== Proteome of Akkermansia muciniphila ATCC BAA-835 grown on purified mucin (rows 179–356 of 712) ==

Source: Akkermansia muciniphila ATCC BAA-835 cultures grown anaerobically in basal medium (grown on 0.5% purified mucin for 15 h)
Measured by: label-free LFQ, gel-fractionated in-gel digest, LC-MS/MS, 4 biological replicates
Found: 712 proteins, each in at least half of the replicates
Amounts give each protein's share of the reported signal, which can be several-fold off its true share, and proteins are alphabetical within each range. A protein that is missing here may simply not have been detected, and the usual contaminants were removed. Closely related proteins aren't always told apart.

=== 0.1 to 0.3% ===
{"Gene": "Amuc_0031", "Description": "Nucleotidyl transferase domain-containing protein"}
{"Gene": "Amuc_0548", "Description": "MotA/TolQ/ExbB proton channel"}
{"Gene": "Amuc_1129", "Description": "Uncharacterized protein"}
{"Gene": "Amuc_1230", "Description": "Uncharacterized protein"}
{"Gene": "Amuc_1481", "Description": "6-phosphofructokinase"}
{"Gene": "Amuc_1822", "Description": "Glucosamine-6-phosphate isomerase"}
{"Gene": "Amuc_2107", "Description": "PDZ domain-containing protein"}
{"Gene": "groS", "Description": "10 kDa chaperonin"}

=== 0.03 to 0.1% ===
{"Gene": "Amuc_0026", "Name": "Glycosyl hydrolase family 98 putative carbohydrate-binding module domain-containing protein"}
{"Gene": "Amuc_0029", "Name": "NAD-dependent epimerase/dehydratase"}
{"Gene": "Amuc_0096", "Name": "Transcriptional regulator, TraR/DksA family"}
{"Gene": "Amuc_0111", "Name": "Dihydroorotase, multifunctional complex type"}
{"Gene": "Amuc_0127", "Name": "Transposase IS3/IS911 family protein"}
{"Gene": "Amuc_0148", "Name": "Saccharopine dehydrogenase"}
{"Gene": "Amuc_0152", "Name": "Cell division protein ftsZ"}
{"Gene": "Amuc_0200", "Name": "Methylmalonyl-CoA epimerase"}
{"Gene": "Amuc_0204", "Name": "Sodium ion-translocating decarboxylase, beta subunit"}
{"Gene": "Amuc_0206", "Name": "Succinate CoA transferase"}
{"Gene": "Amuc_0210", "Name": "6-phosphofructokinase"}
{"Gene": "Amuc_0216", "Name": "Enterotoxin"}
{"Gene": "Amuc_0218", "Name": "Calcium-translocating P-type ATPase, PMCA-type"}
{"Gene": "Amuc_0222", "Name": "Uncharacterized protein"}
{"Gene": "Amuc_0243", "Name": "Small basic protein"}
{"Gene": "Amuc_0258", "Name": "Dihydrodipicolinate synthase"}
{"Gene": "Amuc_0260", "Name": "Redoxin domain protein"}
{"Gene": "Amuc_0295", "Name": "Ribosomal protein L29"}
{"Gene": "Amuc_0334", "Name": "FtsX-like permease family protein"}
{"Gene": "Amuc_0343", "Name": "Thiol:disulfide interchange protein-like protein"}
{"Gene": "Amuc_0362", "Name": "Uncharacterized protein"}
{"Gene": "Amuc_0371", "Name": "Two component regulator propeller domain protein"}
{"Gene": "Amuc_0372", "Name": "Glutamate decarboxylase"}
{"Gene": "Amuc_0374", "Name": "DNA polymerase III, alpha subunit"}
{"Gene": "Amuc_0394", "Name": "Prepilin-type N-terminal cleavage/methylation domain-containing protein"}
{"Gene": "Amuc_0419", "Name": "General substrate transporter"}
{"Gene": "Amuc_0431", "Name": "Pyruvate kinase"}
{"Gene": "Amuc_0445", "Name": "GTP-binding protein YchF"}
{"Gene": "Amuc_0457", "Name": "Phosphoribosylformylglycinamidine cyclo-ligase"}
{"Gene": "Amuc_0466", "Name": "TPR repeat-containing protein"}
{"Gene": "Amuc_0468", "Name": "Transcriptional regulator, DeoR family"}
{"Gene": "Amuc_0514", "Name": "Peptidoglycan glycosyltransferase"}
{"Gene": "Amuc_0535", "Name": "Phosphoribosylformylglycinamidine synthase"}
{"Gene": "Amuc_0539", "Name": "Glycoside hydrolase family 2 sugar binding"}
{"Gene": "Amuc_0543", "Name": "Tetratricopeptide repeat protein"}
{"Gene": "Amuc_0631", "Name": "FAD-binding domain protein"}
{"Gene": "Amuc_0653", "Name": "UDP-N-acetylmuramyl-tripeptide synthetase"}
{"Gene": "Amuc_0669", "Name": "2-alkenal reductase"}
{"Gene": "Amuc_0687", "Name": "Outer membrane autotransporter barrel domain protein"}
{"Gene": "Amuc_0694", "Name": "HlyD family efflux transporter periplasmic adaptor subunit"}
{"Gene": "Amuc_0730", "Name": "ATP-grasp domain-containing protein"}
{"Gene": "Amuc_0738", "Name": "GMP synthase, large subunit"}
{"Gene": "Amuc_0744", "Name": "Phospho-2-dehydro-3-deoxyheptonate aldolase"}
{"Gene": "Amuc_0803", "Name": "Coagulation factor 5/8 type domain protein"}
{"Gene": "Amuc_0809", "Name": "Acetolactate synthase, small subunit"}
{"Gene": "Amuc_0874", "Name": "Elongation factor P"}
{"Gene": "Amuc_0876", "Name": "Heavy metal translocating P-type ATPase"}
{"Gene": "Amuc_0957", "Name": "NusA antitermination factor"}
{"Gene": "Amuc_0965", "Name": "Tetratricopeptide repeat protein"}
{"Gene": "Amuc_0967", "Name": "RNP-1 like RNA-binding protein"}
{"Gene": "Amuc_0969", "Name": "Galactokinase"}
{"Gene": "Amuc_0994", "Name": "3-oxoacyl-(Acyl-carrier-protein) reductase"}
{"Gene": "Amuc_0999", "Name": "Sigma 54 modulation protein/ribosomal protein S30EA"}
{"Gene": "Amuc_1050", "Name": "ATP-dependent Clp protease, ATP-binding subunit ClpX"}
{"Gene": "Amuc_1074", "Name": "Sulfatase"}
{"Gene": "Amuc_1088", "Name": "Ferrous iron transport protein B"}
{"Gene": "Amuc_1091", "Name": "Cytochrome-c peroxidase"}
{"Gene": "Amuc_1099", "Name": "Uncharacterized protein"}
{"Gene": "Amuc_1100", "Name": "Uncharacterized protein"}
{"Gene": "Amuc_1106", "Name": "Peptidase M24"}
{"Gene": "Amuc_1229", "Name": "Uncharacterized protein"}
{"Gene": "Amuc_1240", "Name": "Tetratricopeptide TPR_2 repeat protein"}
{"Gene": "Amuc_1246", "Name": "PA14 domain-containing protein"}
{"Gene": "Amuc_1265", "Name": "Aspartate-semialdehyde dehydrogenase"}
{"Gene": "Amuc_1269", "Name": "Thioredoxin reductase"}
{"Gene": "Amuc_1282", "Name": "Peptidyl-prolyl cis-trans isomerase"}
{"Gene": "Amuc_1310", "Name": "17 kDa surface antigen"}
{"Gene": "Amuc_1312", "Name": "Peptidase M16 domain protein"}
{"Gene": "Amuc_1411", "Name": "Uncharacterized protein"}
{"Gene": "Amuc_1430", "Name": "50S ribosomal protein L31"}
{"Gene": "Amuc_1438", "Name": "Glycosyl hydrolase family 98 putative carbohydrate binding module"}
{"Gene": "Amuc_1443", "Name": "Tetratricopeptide repeat protein"}
{"Gene": "Amuc_1454", "Name": "Polymer-forming cytoskeletal protein"}
{"Gene": "Amuc_1480", "Name": "Peptidase S11 D-alanyl-D-alanine carboxypeptidase 1"}
{"Gene": "Amuc_1500", "Name": "Polysaccharide deacetylase"}
{"Gene": "Amuc_1521", "Name": "DNA methylase N-4/N-6 domain protein"}
{"Gene": "Amuc_1522", "Name": "Type III restriction protein res subunit"}
{"Gene": "Amuc_1565", "Name": "Alpha-2-macroglobulin domain protein"}
{"Gene": "Amuc_1580", "Name": "Nucleoside-diphosphate kinase"}
{"Gene": "Amuc_1591", "Name": "Cytidyltransferase-related domain protein"}
{"Gene": "Amuc_1592", "Name": "Superoxide dismutase"}
{"Gene": "Amuc_1656", "Name": "Uncharacterized protein"}
{"Gene": "Amuc_1658", "Name": "Arginine decarboxylase"}
{"Gene": "Amuc_1689", "Name": "Dihydrolipoyl dehydrogenase"}
{"Gene": "Amuc_1741", "Name": "UTP--glucose-1-phosphate uridylyltransferase"}
{"Gene": "Amuc_1868", "Name": "Glycoside hydrolase family 57"}
{"Gene": "Amuc_1880", "Name": "Isocitrate dehydrogenase"}
{"Gene": "Amuc_1896", "Name": "Histone family protein DNA-binding protein"}
{"Gene": "Amuc_1911", "Name": "Iron-containing alcohol dehydrogenase"}
{"Gene": "Amuc_1913", "Name": "Type I site-specific deoxyribonuclease, HsdR family"}
{"Gene": "Amuc_1915", "Name": "Type I restriction-modification system, M subunit"}
{"Gene": "Amuc_1941", "Name": "Adenylosuccinate lyase"}
{"Gene": "Amuc_1946", "Name": "Dihydrodipicolinate synthetase"}
{"Gene": "Amuc_1961", "Name": "Methionine synthase"}
{"Gene": "Amuc_1965", "Name": "Aspartokinase"}
{"Gene": "Amuc_1995", "Name": "Tryptophanase"}
{"Gene": "Amuc_2010", "Name": "HNH Cas9-type domain-containing protein"}
{"Gene": "Amuc_2025", "Name": "DEAD/DEAH box helicase domain protein"}
{"Gene": "Amuc_2030", "Name": "Transporter, hydrophobe/amphiphile efflux-1 (HAE1) family"}
{"Gene": "Amuc_2037", "Name": "Cobyrinic acid ac-diamide synthase"}
{"Gene": "Amuc_2041", "Name": "Efflux transporter, RND family, MFP subunit"}
{"Gene": "Amuc_2043", "Name": "RND efflux system, outer membrane lipoprotein, NodT family"}
{"Gene": "Amuc_2066", "Name": "Aldehyde Dehydrogenase"}
{"Gene": "Amuc_2070", "Name": "Catalase"}
{"Gene": "Amuc_2103", "Name": "Methionyl-tRNA synthetase"}
{"Gene": "Amuc_2106", "Name": "Malate dehydrogenase (Oxaloacetate-decarboxylating) (NADP(+))"}
{"Gene": "Amuc_2112", "Name": "Uncharacterized protein"}
{"Gene": "Amuc_2152", "Name": "YD repeat protein"}
{"Gene": "Amuc_2176", "Name": "Excinuclease ABC, A subunit"}
{"Gene": "arcB", "Name": "Ornithine carbamoyltransferase"}
{"Gene": "argJ", "Name": "Arginine biosynthesis bifunctional protein ArgJ"}
{"Gene": "argS", "Name": "Arginyl-tRNA synthetase"}
{"Gene": "atpA", "Name": "ATP synthase subunit alpha"}
{"Gene": "atpD", "Name": "ATP synthase subunit beta"}
{"Gene": "fabH", "Name": "3-oxoacyl-[acyl-carrier-protein] synthase 3"}
{"Gene": "fhs", "Name": "Formate--tetrahydrofolate ligase"}
{"Gene": "frr", "Name": "Ribosome-recycling factor"}
{"Gene": "gatA", "Name": "Glutamyl-tRNA(Gln) amidotransferase subunit A"}
{"Gene": "gatB", "Name": "Aspartyl/glutamyl-tRNA(Asn/Gln) amidotransferase subunit B"}
{"Gene": "glaB", "Name": "Alpha-1,3-galactosidase B"}
{"Gene": "hisC", "Name": "Histidinol-phosphate aminotransferase"}
{"Gene": "hisD", "Name": "Histidinol dehydrogenase"}
{"Gene": "hisG", "Name": "ATP phosphoribosyltransferase"}
{"Gene": "ilvD", "Name": "Dihydroxy-acid dehydratase"}
{"Gene": "infC", "Name": "Translation initiation factor IF-3"}
{"Gene": "lepA", "Name": "Elongation factor 4"}
{"Gene": "leuC", "Name": "3-isopropylmalate dehydratase large subunit"}
{"Gene": "ligA", "Name": "DNA ligase"}
{"Gene": "nuoD", "Name": "NADH-quinone oxidoreductase subunit D"}
{"Gene": "nuoH", "Name": "NADH-quinone oxidoreductase subunit H"}
{"Gene": "oxaA", "Name": "Membrane protein oxaA"}
{"Gene": "purA", "Name": "Adenylosuccinate synthetase"}
{"Gene": "recA", "Name": "Protein RecA"}
{"Gene": "rho1", "Name": "Transcription termination factor Rho 1"}
{"Gene": "ribBA", "Name": "Riboflavin biosynthesis protein ribBA"}
{"Gene": "rplT", "Name": "Large ribosomal subunit protein bL20"}
{"Gene": "rplY", "Name": "Large ribosomal subunit protein bL25"}
{"Gene": "rpmA", "Name": "Large ribosomal subunit protein bL27"}
{"Gene": "rpmF", "Name": "Large ribosomal subunit protein bL32"}
{"Gene": "rpsH", "Name": "30S ribosomal protein S8"}
{"Gene": "rpsN", "Name": "Small ribosomal subunit protein uS14"}
{"Gene": "rpsP", "Name": "Small ribosomal subunit protein bS16"}
{"Gene": "rpsQ", "Name": "30S ribosomal protein S17"}
{"Gene": "rpsU", "Name": "Small ribosomal subunit protein bS21"}
{"Gene": "tdh", "Name": "L-threonine 3-dehydrogenase"}
{"Gene": "tpiA", "Name": "Triosephosphate isomerase"}
{"Gene": "trpB1", "Name": "Tryptophan synthase beta chain 1"}
{"Gene": "trpB2", "Name": "Tryptophan synthase beta chain 2"}

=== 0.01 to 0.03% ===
{"Gene name": "Amuc_0094", "Name": "Ribosomal protein S18"}
{"Gene name": "Amuc_0166", "Name": "Twitching motility protein"}
{"Gene name": "Amuc_0275", "Name": "Preprotein translocase, YajC subunit"}
{"Gene name": "Amuc_0720", "Name": "Diaminopimelate decarboxylase"}
{"Gene name": "Amuc_0790", "Name": "O-acetylhomoserine/O-acetylserine sulfhydrylase"}
{"Gene name": "Amuc_0821", "Name": "Peptidoglycan-binding LysM"}
{"Gene name": "Amuc_0859", "Name": "Anion transporter"}
{"Gene name": "Amuc_0933", "Name": "Preprotein translocase subunit secY"}
{"Gene name": "Amuc_1228", "Name": "DNA polymerase III, subunits gamma and tau"}
{"Gene name": "Amuc_1421", "Name": "Serine/threonine protein kinase"}
{"Gene name": "Amuc_1586", "Name": "Type II secretion system protein E"}
{"Gene name": "Amuc_1781", "Name": "ATPase associated with various cellular activities AAA_3"}
{"Gene name": "Amuc_1862", "Name": "Phosphoribosylamine/glycine ligase"}
{"Gene name": "Amuc_1943", "Name": "Tetratricopeptide TPR_2 repeat protein"}
{"Gene name": "Amuc_2001", "Name": "Putative lipoprotein"}
{"Gene name": "Amuc_2163", "Name": "Sel1 domain protein repeat-containing protein"}
{"Gene name": "argH", "Name": "Argininosuccinate lyase"}
{"Gene name": "folD", "Name": "Bifunctional protein FolD"}
{"Gene name": "gltX", "Name": "Glutamate--tRNA ligase"}
{"Gene name": "rplK", "Name": "Large ribosomal subunit protein uL11"}
{"Gene name": "rplW", "Name": "Large ribosomal subunit protein uL23"}
{"Gene name": "rpsF", "Name": "Small ribosomal subunit protein bS6"}